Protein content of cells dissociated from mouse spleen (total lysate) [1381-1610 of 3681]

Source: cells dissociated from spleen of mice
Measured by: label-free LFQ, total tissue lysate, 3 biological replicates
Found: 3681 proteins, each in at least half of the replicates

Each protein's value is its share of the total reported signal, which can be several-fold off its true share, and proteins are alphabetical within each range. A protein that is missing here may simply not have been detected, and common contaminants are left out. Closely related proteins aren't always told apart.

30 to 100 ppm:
{"gene_name": "Aak1", "protein": "AP2-associated protein kinase 1"}
{"gene_name": "Abcf2", "protein": "ATP-binding cassette sub-family F member 2"}
{"gene_name": "Acbd3", "protein": "Golgi resident protein GCP60"}
{"gene_name": "Acin1", "protein": "Apoptotic chromatin condensation inducer in the nucleus"}
{"gene_name": "Acox3", "protein": "Peroxisomal acyl-coenzyme A oxidase 3"}
{"gene_name": "Acp1", "protein": "Low molecular weight phosphotyrosine protein phosphatase"}
{"gene_name": "Acp5", "protein": "Tartrate-resistant acid phosphatase type 5"}
{"gene_name": "Adss1", "protein": "Adenylosuccinate synthetase isozyme 1"}
{"gene_name": "Afg2a", "protein": "ATPase family gene 2 protein homolog A"}
{"gene_name": "Agpat3", "protein": "1-acyl-sn-glycerol-3-phosphate acyltransferase gamma"}
{"gene_name": "Ahcyl1", "protein": "S-adenosylhomocysteine hydrolase-like protein 1"}
{"gene_name": "Ahcyl2", "protein": "Putative adenosylhomocysteinase 3"}
{"gene_name": "Akap13", "protein": "A-kinase anchor protein 13"}
{"gene_name": "Alad", "protein": "Delta-aminolevulinic acid dehydratase"}
{"gene_name": "Aldh16a1", "protein": "Aldehyde dehydrogenase family 16 member A1"}
{"gene_name": "Anxa4", "protein": "Annexin A4"}
{"gene_name": "Ap2m1", "protein": "AP-2 complex subunit mu"}
{"gene_name": "Ap3b1", "protein": "AP-3 complex subunit beta-1"}
{"gene_name": "Arf4", "protein": "ADP-ribosylation factor 4"}
{"gene_name": "Arf6", "protein": "ADP-ribosylation factor 6"}
{"gene_name": "Armc10", "protein": "Armadillo repeat-containing protein 10"}
{"gene_name": "Arpc1a", "protein": "Actin-related protein 2/3 complex subunit 1A"}
{"gene_name": "As3mt", "protein": "Arsenite methyltransferase"}
{"gene_name": "Atad1", "protein": "Outer mitochondrial transmembrane helix translocase"}
{"gene_name": "Atad3a", "protein": "ATPase family AAA domain-containing protein 3A"}
{"gene_name": "Atp6v0d1", "protein": "V-type proton ATPase subunit d 1"}
{"gene_name": "Atxn2l", "protein": "Ataxin-2-like protein"}
{"gene_name": "Babam1", "protein": "BRISC and BRCA1-A complex member 1"}
{"gene_name": "Bles03", "protein": "UPF0696 protein C11orf68 homolog"}
{"gene_name": "Btf3", "protein": "Transcription factor BTF3"}
{"gene_name": "Casp3", "protein": "Caspase-3"}
{"gene_name": "Cbl", "protein": "E3 ubiquitin-protein ligase CBL"}
{"gene_name": "Ccdc47", "protein": "PAT complex subunit CCDC47"}
{"gene_name": "Cd2ap", "protein": "CD2-associated protein"}
{"gene_name": "Cd44", "protein": "CD44 antigen"}
{"gene_name": "Cd79b", "protein": "B-cell antigen receptor complex-associated protein beta chain"}
{"gene_name": "Clta", "protein": "Clathrin light chain A"}
{"gene_name": "Cnpy2", "protein": "Protein canopy homolog 2"}
{"gene_name": "Cnpy4", "protein": "Protein canopy homolog 4"}
{"gene_name": "Copz1", "protein": "Coatomer subunit zeta-1"}
{"gene_name": "Cpsf2", "protein": "Cleavage and polyadenylation specificity factor subunit 2"}
{"gene_name": "Cpsf3", "protein": "Cleavage and polyadenylation specificity factor subunit 3"}
{"gene_name": "Cpsf6", "protein": "Cleavage and polyadenylation specificity factor subunit 6"}
{"gene_name": "Cr2", "protein": "Complement receptor type 2"}
{"gene_name": "Csnk2a2", "protein": "Casein kinase II subunit alpha'"}
{"gene_name": "Csnk2b", "protein": "Casein kinase II subunit beta"}
{"gene_name": "Cstf2", "protein": "Cleavage stimulation factor subunit 2"}
{"gene_name": "Ctdp1", "protein": "RNA polymerase II subunit A C-terminal domain phosphatase"}
{"gene_name": "Cul4b", "protein": "Cullin-4B"}
{"gene_name": "Cyth1", "protein": "Cytohesin-1"}
{"gene_name": "Ddx42", "protein": "ATP-dependent RNA helicase DDX42"}
{"gene_name": "Def6", "protein": "Differentially expressed in FDCP 6"}
{"gene_name": "Dhfr", "protein": "Dihydrofolate reductase"}
{"gene_name": "Dhrs4", "protein": "Dehydrogenase/reductase SDR family member 4"}
{"gene_name": "Dok3", "protein": "Docking protein 3"}
{"gene_name": "Drg1", "protein": "Developmentally-regulated GTP-binding protein 1"}
{"gene_name": "Dync1i2", "protein": "Cytoplasmic dynein 1 intermediate chain 2"}
{"gene_name": "Eea1", "protein": "Early endosome antigen 1"}
{"gene_name": "Eif2a", "protein": "Eukaryotic translation initiation factor 2A"}
{"gene_name": "Eif4h", "protein": "Eukaryotic translation initiation factor 4H"}
{"gene_name": "Eif5b", "protein": "Eukaryotic translation initiation factor 5B"}
{"gene_name": "Emd", "protein": "Emerin"}
{"gene_name": "Eps15", "protein": "Epidermal growth factor receptor substrate 15"}
{"gene_name": "Erlin2", "protein": "Erlin-2"}
{"gene_name": "Ermp1", "protein": "Endoplasmic reticulum metallopeptidase 1"}
{"gene_name": "Exosc7", "protein": "Exosome complex exonuclease RRP42"}
{"gene_name": "Faf2", "protein": "FAS-associated factor 2"}
{"gene_name": "Fam136a", "protein": "Protein FAM136A"}
{"gene_name": "Fam98b", "protein": "Protein FAM98B"}
{"gene_name": "Fdxr", "protein": "NADPH:adrenodoxin oxidoreductase, mitochondrial"}
{"gene_name": "Flnb", "protein": "Filamin-B"}
{"gene_name": "Fmo5", "protein": "Flavin-containing monooxygenase 5"}
{"gene_name": "Gapvd1", "protein": "GTPase-activating protein and VPS9 domain-containing protein 1"}
{"gene_name": "Gfpt1", "protein": "Glutamine--fructose-6-phosphate aminotransferase [isomerizing] 1"}
{"gene_name": "Gga2", "protein": "ADP-ribosylation factor-binding protein GGA2"}
{"gene_name": "Gimap9", "protein": "GTPase IMAP family member 9"}
{"gene_name": "Glul", "protein": "Glutamine synthetase"}
{"gene_name": "Gmds", "protein": "GDP-mannose 4,6 dehydratase"}
{"gene_name": "Gna13", "protein": "Guanine nucleotide-binding protein subunit alpha-13"}
{"gene_name": "Gnai3", "protein": "Guanine nucleotide-binding protein G(i) subunit alpha-3"}
{"gene_name": "Gns", "protein": "N-acetylglucosamine-6-sulfatase"}
{"gene_name": "Golga2", "protein": "Golgin subfamily A member 2"}
{"gene_name": "Gorasp2", "protein": "Golgi reassembly-stacking protein 2"}
{"gene_name": "Gtf2b", "protein": "Transcription initiation factor IIB"}
{"gene_name": "Gtf2f1", "protein": "General transcription factor IIF subunit 1"}
{"gene_name": "Gyg1", "protein": "Glycogenin-1"}
{"gene_name": "Gzma", "protein": "Granzyme A"}
{"gene_name": "H2az2/H2az1", "protein": "Histone H2A.V"}
{"gene_name": "Haao", "protein": "3-hydroxyanthranilate 3,4-dioxygenase"}
{"gene_name": "Hacd3", "protein": "Very-long-chain (3R)-3-hydroxyacyl-CoA dehydratase 3"}
{"gene_name": "Hat1", "protein": "Histone acetyltransferase type B catalytic subunit"}
{"gene_name": "Hdhd5", "protein": "Haloacid dehalogenase-like hydrolase domain-containing 5"}
{"gene_name": "Hibadh", "protein": "3-hydroxyisobutyrate dehydrogenase, mitochondrial"}
{"gene_name": "Hip1r", "protein": "Huntingtin-interacting protein 1-related protein"}
{"gene_name": "Hp", "protein": "Haptoglobin"}
{"gene_name": "Hsd17b8", "protein": "(3R)-3-hydroxyacyl-CoA dehydrogenase"}
{"gene_name": "Hsdl2", "protein": "Hydroxysteroid dehydrogenase-like protein 2"}
{"gene_name": "Hspa14", "protein": "Heat shock 70 kDa protein 14"}
{"gene_name": "Htt", "protein": "Huntingtin"}
{"gene_name": "Idi1", "protein": "Isopentenyl-diphosphate Delta-isomerase 1"}
{"gene_name": "Ifi35", "protein": "Interferon-induced 35 kDa protein homolog"}
{"gene_name": "Ipo7", "protein": "Importin-7"}
{"gene_name": "Irgm1", "protein": "Immunity-related GTPase family M protein 1"}
{"gene_name": "Isoc2a", "protein": "Isochorismatase domain-containing protein 2A"}
{"gene_name": "Kgd4", "protein": "Alpha-ketoglutarate dehydrogenase component 4"}
{"gene_name": "Kynu", "protein": "Kynureninase"}
{"gene_name": "Lactb", "protein": "Serine beta-lactamase-like protein LACTB, mitochondrial"}
{"gene_name": "Lamtor1", "protein": "Ragulator complex protein LAMTOR1"}
{"gene_name": "Lamtor3", "protein": "Ragulator complex protein LAMTOR3"}
{"gene_name": "Lamtor5", "protein": "Ragulator complex protein LAMTOR5"}
{"gene_name": "Lancl2", "protein": "LanC-like protein 2"}
{"gene_name": "Lsm6", "protein": "U6 snRNA-associated Sm-like protein LSm6"}
{"gene_name": "Ly9", "protein": "T-lymphocyte surface antigen Ly-9"}
{"gene_name": "Macf1", "protein": "Microtubule-actin cross-linking factor 1, isoforms 1/2/3/4"}
{"gene_name": "Man2b1", "protein": "Lysosomal alpha-mannosidase"}
{"gene_name": "Map1s", "protein": "Microtubule-associated protein 1S"}
{"gene_name": "Map4k1", "protein": "Mitogen-activated protein kinase kinase kinase kinase 1"}
{"gene_name": "Mcmbp", "protein": "Mini-chromosome maintenance complex-binding protein"}
{"gene_name": "Mdp1", "protein": "Magnesium-dependent phosphatase 1"}
{"gene_name": "Mocs3", "protein": "Adenylyltransferase and sulfurtransferase MOCS3"}
{"gene_name": "Mpc2", "protein": "Mitochondrial pyruvate carrier 2"}
{"gene_name": "Mpst", "protein": "3-mercaptopyruvate sulfurtransferase"}
{"gene_name": "Mrpl12", "protein": "Large ribosomal subunit protein bL12m"}
{"gene_name": "Msh6", "protein": "DNA mismatch repair protein Msh6"}
{"gene_name": "mt-Co3", "protein": "Cytochrome c oxidase subunit 3"}
{"gene_name": "Mydgf", "protein": "Myeloid-derived growth factor"}
{"gene_name": "Myo1e", "protein": "Unconventional myosin-Ie"}
{"gene_name": "Naa10", "protein": "N-alpha-acetyltransferase 10"}
{"gene_name": "Nceh1", "protein": "Neutral cholesterol ester hydrolase 1"}
{"gene_name": "Ncf4", "protein": "Neutrophil cytosol factor 4"}
{"gene_name": "Ndufa5", "protein": "NADH dehydrogenase [ubiquinone] 1 alpha subcomplex subunit 5"}
{"gene_name": "Ndufb5", "protein": "NADH dehydrogenase [ubiquinone] 1 beta subcomplex subunit 5, mitochondrial"}
{"gene_name": "Ndufb6", "protein": "NADH dehydrogenase [ubiquinone] 1 beta subcomplex subunit 6"}
{"gene_name": "Ndufc2", "protein": "NADH dehydrogenase [ubiquinone] 1 subunit C2"}
{"gene_name": "Ndufs6", "protein": "NADH dehydrogenase [ubiquinone] iron-sulfur protein 6, mitochondrial"}
{"gene_name": "Nif3l1", "protein": "NIF3-like protein 1"}
{"gene_name": "Nipsnap2", "protein": "Protein NipSnap homolog 2"}
{"gene_name": "Nmt1", "protein": "Glycylpeptide N-tetradecanoyltransferase 1"}
{"gene_name": "Nt5c3b", "protein": "7-methylguanosine phosphate-specific 5'-nucleotidase"}
{"gene_name": "Nub1", "protein": "NEDD8 ultimate buster 1"}
{"gene_name": "Nudt21", "protein": "Cleavage and polyadenylation specificity factor subunit 5"}
{"gene_name": "Nudt3", "protein": "Diphosphoinositol polyphosphate phosphohydrolase 1"}
{"gene_name": "Nup210", "protein": "Nuclear pore membrane glycoprotein 210"}
{"gene_name": "Pafah1b2", "protein": "Platelet-activating factor acetylhydrolase IB subunit alpha2"}
{"gene_name": "Pcbd2", "protein": "Pterin-4-alpha-carbinolamine dehydratase 2"}
{"gene_name": "Pcif1", "protein": "mRNA (2'-O-methyladenosine-N(6)-)-methyltransferase"}
{"gene_name": "Pdap1", "protein": "28 kDa heat- and acid-stable phosphoprotein"}
{"gene_name": "Pdcd6", "protein": "Programmed cell death protein 6"}
{"gene_name": "Pde12", "protein": "2',5'-phosphodiesterase 12"}
{"gene_name": "Pdk3", "protein": "[Pyruvate dehydrogenase (acetyl-transferring)] kinase isozyme 3, mitochondrial"}
{"gene_name": "Pdxk", "protein": "Pyridoxal kinase"}
{"gene_name": "Pes1", "protein": "Pescadillo homolog"}
{"gene_name": "Pf4", "protein": "Platelet factor 4"}
{"gene_name": "Pgm3", "protein": "Phosphoacetylglucosamine mutase"}
{"gene_name": "Pgrmc2", "protein": "Membrane-associated progesterone receptor component 2"}
{"gene_name": "Pik3r1", "protein": "Phosphatidylinositol 3-kinase regulatory subunit alpha"}
{"gene_name": "Pin1", "protein": "Peptidyl-prolyl cis-trans isomerase NIMA-interacting 1"}
{"gene_name": "Plbd2", "protein": "Putative phospholipase B-like 2"}
{"gene_name": "Pmm2", "protein": "Phosphomannomutase 2"}
{"gene_name": "Pmpcb", "protein": "Mitochondrial-processing peptidase subunit beta"}
{"gene_name": "Ppil1", "protein": "Peptidyl-prolyl cis-trans isomerase-like 1"}
{"gene_name": "Ppm1a", "protein": "Protein phosphatase 1A"}
{"gene_name": "Ppme1", "protein": "Protein phosphatase methylesterase 1"}
{"gene_name": "Ppp1r12a", "protein": "Protein phosphatase 1 regulatory subunit 12A"}
{"gene_name": "Ppp1r8", "protein": "Nuclear inhibitor of protein phosphatase 1"}
{"gene_name": "Ppp4c", "protein": "Serine/threonine-protein phosphatase 4 catalytic subunit"}
{"gene_name": "Ppp6r3", "protein": "Serine/threonine-protein phosphatase 6 regulatory subunit 3"}
{"gene_name": "Ppt1", "protein": "Palmitoyl-protein thioesterase 1"}
{"gene_name": "Prpsap1", "protein": "Phosphoribosyl pyrophosphate synthase-associated protein 1"}
{"gene_name": "Psmb6", "protein": "Proteasome subunit beta type-6"}
{"gene_name": "Puf60", "protein": "Poly(U)-binding-splicing factor PUF60"}
{"gene_name": "Pycr2", "protein": "Pyrroline-5-carboxylate reductase 2"}
{"gene_name": "Pycr3", "protein": "Pyrroline-5-carboxylate reductase 3"}
{"gene_name": "Rab18", "protein": "Ras-related protein Rab-18"}
{"gene_name": "Rab4b", "protein": "Ras-related protein Rab-4B"}
{"gene_name": "Rad23a", "protein": "UV excision repair protein RAD23 homolog A"}
{"gene_name": "Ranbp2", "protein": "E3 SUMO-protein ligase RanBP2"}
{"gene_name": "Rasal3", "protein": "RAS protein activator like-3"}
{"gene_name": "Rbbp4", "protein": "Histone-binding protein RBBP4"}
{"gene_name": "Rer1", "protein": "Protein RER1"}
{"gene_name": "Rexo2", "protein": "Oligoribonuclease, mitochondrial"}
{"gene_name": "Rock1", "protein": "Rho-associated protein kinase 1"}
{"gene_name": "Rps6ka1", "protein": "Ribosomal protein S6 kinase alpha-1"}
{"gene_name": "Rps6ka5", "protein": "Ribosomal protein S6 kinase alpha-5"}
{"gene_name": "Rtn1", "protein": "Reticulon-1"}
{"gene_name": "S100a4", "protein": "Protein S100-A4"}
{"gene_name": "Sarnp", "protein": "SAP domain-containing ribonucleoprotein"}
{"gene_name": "Scly", "protein": "Selenocysteine lyase"}
{"gene_name": "Selenof", "protein": "Selenoprotein F"}
{"gene_name": "Sf3a3", "protein": "Splicing factor 3A subunit 3"}
{"gene_name": "Sh3glb1", "protein": "Endophilin-B1"}
{"gene_name": "Skic8", "protein": "Superkiller complex protein 8"}
{"gene_name": "Slc44a2", "protein": "Choline transporter-like protein 2"}
{"gene_name": "Snrpa", "protein": "U1 small nuclear ribonucleoprotein A"}
{"gene_name": "Snrpa1", "protein": "U2 small nuclear ribonucleoprotein A'"}
{"gene_name": "Snx12", "protein": "Sorting nexin-12"}
{"gene_name": "Snx6", "protein": "Sorting nexin-6"}
{"gene_name": "Snx9", "protein": "Sorting nexin-9"}
{"gene_name": "Sord", "protein": "Sorbitol dehydrogenase"}
{"gene_name": "Sorl1", "protein": "Sortilin-related receptor"}
{"gene_name": "Srprb", "protein": "Signal recognition particle receptor subunit beta"}
{"gene_name": "Stk26", "protein": "Serine/threonine-protein kinase 26"}
{"gene_name": "Sumo1", "protein": "Small ubiquitin-related modifier 1"}
{"gene_name": "Surf4", "protein": "Surfeit locus protein 4"}
{"gene_name": "Sympk", "protein": "Symplekin"}
{"gene_name": "Tbc1d13", "protein": "TBC1 domain family member 13"}
{"gene_name": "Tbcb", "protein": "Tubulin-folding cofactor B"}
{"gene_name": "Tf", "protein": "Serotransferrin"}
{"gene_name": "Tgtp1/Tgtp2", "protein": "T-cell-specific guanine nucleotide triphosphate-binding protein 1"}
{"gene_name": "Thoc1", "protein": "THO complex subunit 1"}
{"gene_name": "Timm10", "protein": "Mitochondrial import inner membrane translocase subunit Tim10"}
{"gene_name": "Tiprl", "protein": "TIP41-like protein"}
{"gene_name": "Tmem33", "protein": "Transmembrane protein 33"}
{"gene_name": "Tnfaip8", "protein": "Tumor necrosis factor alpha-induced protein 8"}
{"gene_name": "Tomm22", "protein": "Mitochondrial import receptor subunit TOM22 homolog"}
{"gene_name": "U2af1", "protein": "Splicing factor U2AF 35 kDa subunit"}
{"gene_name": "Ube2m", "protein": "NEDD8-conjugating enzyme Ubc12"}
{"gene_name": "Ubqln2", "protein": "Ubiquilin-2"}
{"gene_name": "Ubxn1", "protein": "UBX domain-containing protein 1"}
{"gene_name": "Uchl1", "protein": "Ubiquitin carboxyl-terminal hydrolase isozyme L1"}
{"gene_name": "Uchl5", "protein": "Ubiquitin carboxyl-terminal hydrolase isozyme L5"}
{"gene_name": "Vac14", "protein": "Protein VAC14 homolog"}
{"gene_name": "Vamp8", "protein": "Vesicle-associated membrane protein 8"}
{"gene_name": "Vbp1", "protein": "Prefoldin subunit 3"}
{"gene_name": "Was", "protein": "Actin nucleation-promoting factor WAS"}
{"gene_name": "Wbp11", "protein": "WW domain-binding protein 11"}
{"gene_name": "Wdr12", "protein": "Ribosome biogenesis protein WDR12"}
{"gene_name": "Wipf1", "protein": "WAS/WASL-interacting protein family member 1"}
{"gene_name": "Xpo5", "protein": "Exportin-5"}
{"gene_name": "Xrcc6", "protein": "X-ray repair cross-complementing protein 6"}